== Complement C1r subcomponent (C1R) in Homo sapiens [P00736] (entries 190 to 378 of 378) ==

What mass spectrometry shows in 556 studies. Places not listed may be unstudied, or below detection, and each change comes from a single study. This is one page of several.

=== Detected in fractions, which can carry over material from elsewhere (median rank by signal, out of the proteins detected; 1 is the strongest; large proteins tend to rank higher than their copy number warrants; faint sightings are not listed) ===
* adipose-derived stem cells, culture medium | rank 34 of 700 (1 study)
* mesenchymal stromal cells, culture medium | rank 16 of 150 (1 study)
* HNSCC cell lines, culture medium | rank 79 of 3000 (1 study)
* glioblastoma cells, culture medium | rank 72 of 2400 (1 study)
* mesenchymal stem cells, culture medium | rank 46 of 950 (1 study)
* blood plasma, extracellular vesicles (Homo sapiens with Mycobacterium tuberculosis) | rank 18 of 140 (1 study)
* blood, depleted of abundant proteins | rank 41 of 710 (1 study)
* HepaRG cells, culture medium | rank 25 of 260 (1 study)
* LN-18 cells, culture medium | rank 36 of 510 (1 study)
* blood plasma, depleted of abundant proteins (Homo sapiens with Salmonella enterica) | rank 30 of 350 (1 study)
* fibroblasts, culture medium | rank 41 of 620 (1 study)
* blood serum, pH 3 detergent phase fraction | rank 20 of 140 (1 study)
* blood serum, pH 7 detergent phase fraction | rank 23 of 170 (1 study)
* dermal fibroblasts, culture medium | rank 70 of 1500 (2 studies, 23 to 120)
* amniotic mesenchymal stem cells, culture medium | rank 57 of 970 (1 study)
* HS-5 cells, culture medium | rank 86 of 1900 (1 study)
* LN-229 cells, culture medium | rank 29 of 200 (1 study)
* pancreatic stellate cells, culture medium | rank 74 of 1100 (1 study)
* blood serum, depleted of abundant proteins | rank 49 of 430 (14 studies, middle half 38 to 64)
* blood plasma, extracellular vesicles | rank 69 of 820 (12 studies, middle half 46 to 100)
* cardiac fibroblasts, culture medium | rank 31 of 160 (1 study)
* bone marrow mesenchymal stem cells, culture medium | rank 72 of 870 (1 study)
* synovial fluid, depleted of abundant proteins | rank 46 of 350 (1 study)
* blood plasma, depleted of abundant proteins | rank 56 of 500 (36 studies, middle half 46 to 74)
* hTERT-RPE1 cells, culture medium | rank 60 of 540 (1 study)
* ascites, depleted of abundant proteins | rank 55 of 420 (1 study)
* leukocyte- and platelet-rich fibrin, culture medium | rank 83 of 900 (1 study)
* cerebrospinal fluid, depleted of abundant proteins | rank 76 of 750 (3 studies, 31 to 81)
* A431 cells, culture medium | rank 95 of 1100 (1 study)
* blood serum, pH 11 detergent phase fraction | rank 36 of 160 (1 study)
* cerebrospinal fluid, bead-enriched fraction | rank 91 of 880 (1 study)
* hBMSC-TERT cells, culture medium | rank 44 of 180 (1 study)
* pericardial fluid, depleted of abundant proteins | rank 64 of 380 (1 study)
* osteochondral explant culture medium, culture medium | rank 77 of 450 (1 study)
* blood plasma, extracellular vesicles (Homo sapiens with Leishmania infantum) | rank 66 of 300 (1 study)
* RPE-1 cells, culture medium | rank 77 of 410 (1 study)
* aqueous humor, depleted of abundant proteins | rank 93 of 530 (1 study)
* ascites, soluble fraction | rank 79 of 380 (1 study)
* ascites, extracellular vesicles | rank 170 of 1600 (2 studies, 160 to 170)
* 3D bone model, culture medium | rank 200 of 2300 (1 study)
* HEK293 cells, culture medium | rank 150 of 1300 (1 study)
* primary hepatocytes, culture medium | rank 130 of 870 (1 study)
* iPSC-derived astrocytes, culture medium | rank 270 of 3100 (1 study)
* endometrial stromal cells, culture medium | rank 120 of 620 (1 study)
* bone marrow, extracellular vesicles | rank 150 of 950 (1 study)
* H2228 cells, culture medium | rank 180 of 1300 (1 study)
* bronchoalveolar lavage fluid, depleted of abundant proteins | rank 210 of 1700 (1 study)
* blood serum, extracellular vesicles (Homo sapiens with Mycobacterium tuberculosis) | rank 110 of 390 (1 study)
* breast adipose tissue, extracellular vesicles | rank 270 of 2300 (1 study)
* kidney machine perfusate, depleted of abundant proteins | rank 140 of 600 (1 study)
* HEK293T cells, culture medium | rank 230 of 1600 (1 study)
* blood plasma, perchloric acid-soluble fraction | rank 160 of 660 (1 study)
* aortic valve, core matrisome extract | rank 160 of 740 (1 study)
* hemodialysis filter membrane eluate, eluate | rank 200 of 1000 (1 study)
* AC16 cells, extracellular vesicles | rank 280 of 2000 (1 study)
* dermis, salt-extractable matrix | rank 160 of 640 (1 study)
* lung cancer cell lines, culture medium | rank 420 of 4100 (1 study)
* keratinocytes, culture medium | rank 240 of 1400 (2 studies, 46 to 440)
* BxPC-3 cells, culture medium | rank 330 of 2600 (1 study)
* aorta, whole extract | rank 330 of 2000 (1 study)
* cancer-associated myofibroblasts, culture medium | rank 240 of 1000 (1 study)
* aorta, heparin cation exchange peak | rank 330 of 1900 (1 study)
* cardiac progenitor cells, extracellular vesicles | rank 250 of 1100 (1 study)
* MDA-MB-231 cells, culture medium | rank 420 of 2700 (3 studies, 170 to 570)
* A549 cells, culture medium | rank 440 of 2900 (2 studies, 140 to 740)
* amniotic fluid, depleted of abundant proteins (Homo sapiens with Human cytomegalovirus) | rank 260 of 960 (1 study)
* bronchial epithelial cells, mucus | rank 560 of 4000 (1 study)
* skin, cellular extract | rank 340 of 1500 (1 study)
* MIA PaCa-2 cells, culture medium | rank 300 of 1100 (1 study)
* aorta, anion exchange late peak | rank 380 of 1700 (1 study)
* iPSC-derived cardiomyocytes, culture medium | rank 370 of 1500 (1 study)
* nasal epithelial cells, mucus | rank 620 of 4000 (1 study)
* platelets, secretome | rank 440 of 1900 (1 study)
* MDA-MB-231 cells, extracellular vesicles | rank 470 of 2000 (1 study)
* colorectal cancer cell lines, culture medium | rank 680 of 4100 (1 study)
* breast cancer cell lines, culture medium | rank 420 of 1500 (1 study)
* colorectal cancer organoids, culture medium | rank 720 of 3700 (1 study)
* Man-13 embryonic stem cells, culture medium | rank 580 of 2300 (1 study)
* Expi293F cells, extracellular vesicles | rank 660 of 2900 (1 study)
* pancreatic cancer cell lines, culture medium | rank 800 of 4100 (1 study)
* LNCaP cells, extracellular vesicles | rank 950 of 3800 (1 study)
* HUVEC, culture medium | rank 890 of 3100 (1 study)
* SW480 cells, culture medium | rank 1200 of 5100 (1 study)
* LS1034 cells, culture medium | rank 1500 of 5700 (1 study)
* engineered vascular tissue, ECM-enriched extract (guanidine) | rank 1900 of 7800 (1 study)
* engineered vascular tissue, soluble extract | rank 2400 of 8100 (1 study)

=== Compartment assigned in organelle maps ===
* endoplasmic reticulum (UniProt gives secreted and cell surface) | MRC-5 cells

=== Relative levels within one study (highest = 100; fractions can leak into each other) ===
* upper aerodigestive tract cancer cell lines 100, kidney cancer cell lines 70, central nervous system cancer cell lines 70, breast cancer cell lines 58, down to haematopoietic and lymphoid cancer cell lines 12
* HCC1569 cells 100, BT-549 cells 63, HCC1187 cells 31, HCC1937 cells 18, down to LCC2 cells 9
* BT-549 cells 100, HCC1937 cells 61, MDA-MB-231 cells 26, HCC2157 cells 26, down to HCC1599 cells 23
* foreskin fibroblasts 100
* cancer-associated fibroblasts culture medium 100, lung cancer cell lines culture medium 13, colorectal cancer cell lines culture medium 10, pancreatic cancer cell lines culture medium 9

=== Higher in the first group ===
* 6 Gy irradiation (48 h) vs untreated, in PBRM1 knockout cells, in human 1BR3-hTERT immortalized fibroblasts: 4.7× (n=2)
* influenza A virus infection (18 h) vs mock, in human A549 cells: 2× (n=3)
* wild-type IFN-beta 10x vs mock, in human A549 lung epithelial cells carrying an ISG15-promoter Renilla reporter (AIR cells): 4.8× (n=3)
* IFN-beta deltaS13 10x vs mock, in human A549 lung epithelial cells carrying an ISG15-promoter Renilla reporter (AIR cells): 9.3× (n=3)
* IFN-beta deltaS13 vs wild-type IFN-beta, both at 1x dose, in human A549 lung epithelial cells carrying an ISG15-promoter Renilla reporter (AIR cells): 2× (n=3)
* TGF-β1 (2 ng/ml, days 7-13) vs untreated, both at day 13, in primary human alveolar type 2 epithelial cells cultured in decellularized human lung slices (newly synthesized proteins): quantified only in TGF-β1 day 13 (n=4)
* nsp15 H235A EndoU mutant vs wild-type SARS-CoV-2 (72 h), in human stem cell-derived lung alveolar type II epithelial cells: 3.4× (n=3)
* nsp15 K290A EndoU mutant vs wild-type SARS-CoV-2 (72 h), in human stem cell-derived lung alveolar type II epithelial cells: 3.8× (n=3)
* IFN-gamma vs untreated, in concentrated conditioned medium of human bone marrow-derived multipotent stromal cells cultured in serum-free medium: 2.5× (n=4)
* TNFa-mix vs untreated, in human Caco-2 cells: quantified only in TNFa-mix (n=6)
* colorectal cancer vs adenoma, in colorectal carcinoma tissue vs colorectal adenoma tissue: 1.7× (n=30)
* L37AY40A mutant anastellin (30 µM, 24 h) vs untreated, in conditioned basal media from primary human coronary artery smooth muscle cells: 3.9× (n=3)
* STM METTL3 inhibitor vs DMSO, in secreted proteins in conditioned medium of cultured human cells: 2.1× (n=4)
* toxic epidermal necrolysis vs healthy skin, in pan-cytokeratin-positive keratinocytes laser-microdissected from FFPE skin biopsies of people: quantified only in TEN (n=5)
* neoplastic parenchyma vs histologically healthy acinar parenchyma, in microdissected parenchymal regions of pancreas from pancreatic ductal adenocarcinoma patients: 1.8× (n=9)
* HSV-1 infection 72 h vs 0 h, in human gingival fibroblasts cultured in vitro: 1.8× (n=3)
* IL-1β vs vehicle control, in culture medium of human HaCaT keratinocytes: quantified only in IL-1β (n=5)
* gefitinib-resistant HCC827/GR vs parental HCC827, in human HCC827 lung adenocarcinoma cells: quantified only in GR resistant (n=3)
* acetaminophen vs DMSO vehicle, in human HepG2 hepatoma cells: quantified only in APAP (n=3)
* MG132 (from 2 h after infection) vs no MG132, in vaccinia virus infection at 12 h, in human HFFF-TERT fibroblasts: 1.8× (n=3)
* serum starvation (0.01% FBS, 1 day) vs complete medium, in proliferative early-passage human IMR90 lung fibroblasts: 2.7× (n=3)
* aneurysm tissue without thrombus vs control aorta, in infrarenal abdominal aorta tissue from human adults: 1.9× (n=5)
* activation for 18 h vs unstimulated, in human Jurkat T cells: 2.1× (n=3)
* 25% cell-free amniotic fluid vs none, both with TGFb, in human LX2 hepatic stellate cells: 1.7× (n=3)
* IFN-γ (24 h) vs no IFN-γ, both with negative control siRNA, in human NCI-H1944 lung adenocarcinoma cells: 1.5× (n=3)
* IFN-γ (48 h) vs no IFN-γ, both with negative control siRNA, in human NCI-H1944 lung adenocarcinoma cells: 1.4× (n=3)
* IFN-γ (24 h) vs no IFN-γ, both with PTP4A1 siRNA, in human NCI-H1944 lung adenocarcinoma cells: 1.6× (n=3)
* IFN-γ (48 h) vs no IFN-γ, both with PTP4A1 siRNA, in human NCI-H1944 lung adenocarcinoma cells: 1.5× (n=3)
* IL-1β priming vs unprimed, in conditioned medium of placenta-derived mesenchymal stromal cells from human donors: 2.3× (n=3)
* 10 µM TBBPA vs DMSO (8 days), in in vitro differentiated human SGBS adipocytes: 2.6× (n=4)
* IFNγ priming vs no priming, both infected with EPEC-0 for 2 h, in human SNU-C5 colorectal cancer cells: 5.4× (n=2)
* IFNγ priming vs no priming, both infected with EPEC-1 for 2 h, in human SNU-C5 colorectal cancer cells: 6× (n=2)
* recipients 4 weeks after transplantation vs donors before transplantation, in urine of people in living kidney transplantation: 2.7× (n=23)
* reconditioning with whole blood vs decellularized, in tissue-engineered human veins: 3.8× (n=15)

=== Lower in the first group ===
* HSL siRNA knockdown vs control GFP siRNA, in conditioned medium of human adipocytes differentiated in culture from adipose-derived stem cells: 1.7× (n=8)
* adrenocortical tumour vs normal adrenal tissue, in adrenal gland tissue from children: 3.1× (n=32)
* about 26 weeks vs about 20 weeks of gestation, in albumin-depleted amniotic fluid from pregnant women: 1.7× (n=7)
* about 31-33 weeks vs about 20 weeks of gestation, in albumin-depleted amniotic fluid from pregnant women: 1.9× (n=7)
* CHIR99021 vs untreated, in concentrated conditioned medium of human bone marrow-derived multipotent stromal cells cultured in serum-free medium: 2.5× (n=4)
* CHIR99021 plus IFN-gamma vs IFN-gamma alone, in concentrated conditioned medium of human bone marrow-derived multipotent stromal cells cultured in serum-free medium: 2.9× (n=4)
* triple-negative breast tumor vs matched adjacent non-tumor tissue, in surgically resected breast tissue from patients with triple-negative breast cancer: 2.1× (n=9)
* 1% blood spike-in vs no blood, in cerebrospinal fluid from human donors: 1.7× (n=4)
* AAV5 triple transfection (72 h) vs mock transfection, in human FreeStyle 293-F (HEK293) suspension cells: 2.7× (n=3)
* 5 µM tebufenpyrad (24 h) vs DMSO solvent control, in culture medium of differentiated human HepaRG cells: 3.1× (n=3)
* 10 µM tebufenpyrad (24 h) vs DMSO solvent control, in culture medium of differentiated human HepaRG cells: 10× (n=3)
* 10 µM tebufenpyrad vs DMSO solvent control, 4 h, in culture medium of differentiated human HepaRG cells: 3.6× (n=3)
* 10 µM tebufenpyrad vs DMSO solvent control, 8 h, in culture medium of differentiated human HepaRG cells: 2.3× (n=3)
* 10 µM tebufenpyrad vs DMSO solvent control, 24 h, in culture medium of differentiated human HepaRG cells: 5.4× (n=3)
* MVA infection (4 h) vs mock-infected, in human HFFF-TERT telomerase-immortalised foreskin fibroblasts: 3.7× (n=2)
* MVA infection (8 h) vs mock-infected, in human HFFF-TERT telomerase-immortalised foreskin fibroblasts: 4.8× (n=2)
* MVA infection (12 h) vs mock-infected, in human HFFF-TERT telomerase-immortalised foreskin fibroblasts: 8.3× (n=2)
* MVA infection (18 h) vs mock-infected, in human HFFF-TERT telomerase-immortalised foreskin fibroblasts: 6.6× (n=2)
* MVA infection with cytosine arabinoside (18 h) vs mock-infected, in human HFFF-TERT telomerase-immortalised foreskin fibroblasts: 2.6× (n=2)
* 5 uM alpha-amanitin (24 h) vs DMSO control, in secretome (conditioned medium) of human Huh-7 cells: 2.1× (n=2)
* iPSC 201B7 vs parental dermal fibroblasts, in human induced pluripotent stem cells 201B7 vs human dermal fibroblasts HDF1388 in culture: quantified only in Fibroblasts (n=3)
* TGF-β1 (48 h) vs untreated, in culture medium of human kidney PDGFRβ+ mesenchymal cells: 1.5× (n=3)
* TGF-β1 (72 h) vs untreated, in culture medium of human kidney PDGFRβ+ mesenchymal cells: 1.6× (n=3)
* TGF-β1 (96 h) vs untreated, in culture medium of human kidney PDGFRβ+ mesenchymal cells: 1.6× (n=3)
* palbociclib (7 days) vs DMSO, in serum-free culture medium of human MDA-MB-231 breast cancer cells: 1.3× (n=3)
* 12 h after enzymatic dissociation vs undissociated monolayer, in human induced pluripotent stem cell-derived retinal pigment epithelium monolayers: 2.4× (n=3)
* 48 h after enzymatic dissociation vs undissociated monolayer, in human induced pluripotent stem cell-derived retinal pigment epithelium monolayers: 2× (n=3)
* rosiglitazone vs DMSO (8 days), in in vitro differentiated human SGBS adipocytes: 2× (n=3)
* 10 µM TBBPS vs DMSO (8 days), in in vitro differentiated human SGBS adipocytes: 1.7× (n=4)
* TNFRSF11B overexpression vs control, in conditioned medium of human umbilical cord mesenchymal stem cells: 1.7× (n=3)

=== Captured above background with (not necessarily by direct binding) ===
* streptolysin O pull-down vs C5a peptidase pull-down, in pooled human plasma affinity-enriched on Strep-Tactin resin with a tagged bait: 2.2× (n=3, technical repeats)
* streptolysin O pull-down vs GFP pull-down, 50% plasma, in pooled human plasma affinity-enriched on Strep-Tactin resin with a tagged bait: quantified only in SLO 50% (n=3, technical repeats)
* streptolysin O pull-down vs GFP pull-down, undiluted plasma, in pooled human plasma affinity-enriched on Strep-Tactin resin with a tagged bait: quantified only in SLO 100% (n=3, technical repeats)
* streptolysin O pull-down vs C5a peptidase pull-down, undiluted plasma, in pooled human plasma affinity-enriched on Strep-Tactin resin with a tagged bait: 5.1× (n=3, technical repeats)
* streptolysin O pull-down vs GFP alone, undiluted plasma, in Strep-Tactin pull-downs from pooled human blood plasma: 19× (n=3, technical repeats)
* C5a peptidase pull-down vs GFP alone, undiluted plasma, in Strep-Tactin pull-downs from pooled human blood plasma: 3.6× (n=3, technical repeats)
* streptolysin O pull-down vs GFP alone, plasma diluted to 50%, in Strep-Tactin pull-downs from pooled human blood plasma: 4.3× (n=3, technical repeats)
* UV photo-crosslinked vs non-crosslinked, in human serum proteins bound to EndoTAG-1 liposomes: 3.2× (n=6, technical repeats)
* biotinylated glycoproteins vs non-biotinylated background, parental cells, in culture medium of human 293T cells: 8.5× (n=4)
* biotinylated glycoproteins vs non-biotinylated background, TECPR2 mutant cells, in culture medium of human 293T cells: 41× (n=4)

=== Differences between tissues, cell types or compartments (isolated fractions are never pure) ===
* embryonal carcinoma cells vs foreskin fibroblasts, in Homo sapiens: quantified only in Fibroblasts (n=3)
* EV-rich SEC fraction vs bulk protein SEC fraction, in Homo sapiens ascites: 3.4× lower (n=12)
* extracellular vesicles vs neat plasma, in Homo sapiens blood plasma: 2.9× higher (n=2, technical repeats)
* polymeric IgA1 fraction vs monomeric IgA1 fraction, in Homo sapiens blood serum: 20× higher (n=9)
* CAF secretome vs colorectal cancer cell secretome, in Homo sapiens culture medium: 5.7× higher (n=9)
* P1 subpopulation vs unfractionated bulk sEVs, in Homo sapiens cardiac progenitor cells extracellular vesicles: 3× lower (n=4)
* P2 subpopulation vs unfractionated bulk sEVs, in Homo sapiens cardiac progenitor cells extracellular vesicles: 2.4× lower (n=4)
* P3 subpopulation vs unfractionated bulk sEVs, in Homo sapiens cardiac progenitor cells extracellular vesicles: 3.4× higher (n=4)
* P3 vs P2 subpopulation, in small extracellular vesicles from human cardiac progenitor cell cultures, SEC-separated: 8.4× higher (n=4)
* nucleus vs cytosol, resting cells, in Homo sapiens CD4+ T cells: 1.6× higher (n=3)
* extracellular vesicles vs input CSF, in Homo sapiens cerebrospinal fluid: 8.9× higher (n=2, technical repeats)
* cerebrospinal fluid vs blood plasma, medulloblastoma patients, in Homo sapiens extracellular vesicles: 4.6× lower (n=3)
* embryonic stem cells vs foreskin fibroblasts, in Homo sapiens: quantified only in Fibroblasts (n=3)
* hepatic stellate cells vs hepatocytes, in Homo sapiens: 36× lower (n=3)
* left atrium vs left ventricle, in human heart tissue biopsies from patients undergoing mitral valve surgery: 3.4× higher (n=3)
* liver sinusoidal endothelial cells vs hepatocytes, in Homo sapiens: quantified only in Hepatocytes (n=3)
* extracellular vesicle fraction vs soluble factor fraction, in serum-free conditioned medium of human MRC5 lung fibroblasts: 9.4× lower (n=5)
* stroma vs tumor epithelium, in Homo sapiens: 15× higher (n=15)
* skull vs pelvis, in Homo sapiens: 1.7× higher (n=15)
* subacromial bursa vs supraspinatus tendon, in Homo sapiens: 2.5× lower (n=7)
* fibroblast-like synoviocytes vs mesenchymal stromal cells, in Homo sapiens: 12× higher (n=5)
* synovial fluid vs blood plasma, in Homo sapiens: 2.5× lower (n=9)

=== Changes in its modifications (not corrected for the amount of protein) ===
* S644 phosphorylation (P00736): DYRK1B-SFB overexpression (doxycycline, 36 h) vs DYRK1B control line, in human RPE1 epithelial cells: 1.7× higher (n=2)